Cer 18:0;O2/22:4

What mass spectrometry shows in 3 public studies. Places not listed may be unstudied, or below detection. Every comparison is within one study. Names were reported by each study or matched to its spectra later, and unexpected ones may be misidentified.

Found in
T3M4 cells (Homo sapiens) | 1 study
liver (Mus musculus) | 1 study
liver tumor (Mus musculus) | 1 study

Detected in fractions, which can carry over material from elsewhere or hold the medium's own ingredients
SH-SY5Y cells, endolysosomes (Homo sapiens) | 1 study